# Escherichia coli envC – Murein hydrolase activator EnvC

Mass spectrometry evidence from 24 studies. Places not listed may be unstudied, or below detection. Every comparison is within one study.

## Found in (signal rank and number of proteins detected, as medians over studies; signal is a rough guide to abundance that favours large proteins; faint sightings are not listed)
* cultured cells (Escherichia coli with Escherichia virus T7) — #1200 of 2700 (1 study)
* cultured cells (Escherichia coli with Escherichia phage hildybeyeler) — #1300 of 2400 (1 study)
* cultured cells — #1300 of 2300 (16 studies, middle half 970 to 1400)
* biofilm — #1500 of 2400 (1 study)

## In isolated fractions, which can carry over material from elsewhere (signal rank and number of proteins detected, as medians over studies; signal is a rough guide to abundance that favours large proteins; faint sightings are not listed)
* cultured cells, membrane vesicles, gradient fraction 4 — #190 of 2000 (1 study)
* cultured cells, membrane vesicles, gradient fraction 5 — #200 of 2000 (1 study)
* cultured cells, membrane vesicles, gradient fraction 6 — #250 of 2000 (1 study)
* cultured cells, membrane vesicles, gradient fraction 3 — #240 of 1600 (1 study)
* cultured cells, membranes — #330 of 2000 (1 study)
* cultured cells, membrane vesicles, gradient fraction 7 — #350 of 2000 (1 study)
* cultured cells, membrane vesicles, gradient fraction 11 — #380 of 1900 (1 study)
* cultured cells, membrane vesicles, gradient fraction 8 — #480 of 2000 (1 study)
* cultured cells, insoluble fraction — #650 of 2200 (1 study)

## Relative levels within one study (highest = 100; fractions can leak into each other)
* fractions of cultured cells: membrane vesicles, gradient fraction 4 100, membrane vesicles, gradient fraction 5 89, membrane vesicles, gradient fraction 3 77, membrane vesicles, gradient fraction 6 71, down to membrane vesicles 36
* fractions of cultured cells: Tris/SDS-soluble fraction 100, Tris/Triton X-100-soluble fraction 54

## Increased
* periplasmic hGH production (Hbp signal peptide) vs empty vector — Escherichia coli W3110 Δrha cells carrying a rhamnose-inducible expression vector, grown in LB — quantified only in Hbp-hGH (n=3)
* human serum vs RPMI medium, 2 h — Escherichia coli clinical strain MS14384 cells — 69-fold (n=6)
* sdsR deletion vs wild type — Escherichia coli K-12 MG1655 cells grown in Gutnick minimal medium and nitrogen-starved for 24 h — 1.3-fold (n=3)

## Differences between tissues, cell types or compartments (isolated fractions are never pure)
* Tris/Triton X-100-soluble fraction vs Tris-soluble fraction — Escherichia coli K-12 MG1655 cells grown in LB to early stationary phase — quantified only in Triton-soluble (n=3)
* Tris/SDS-soluble fraction vs Tris-soluble fraction — Escherichia coli K-12 MG1655 cells grown in LB to early stationary phase — quantified only in SDS-soluble (n=3)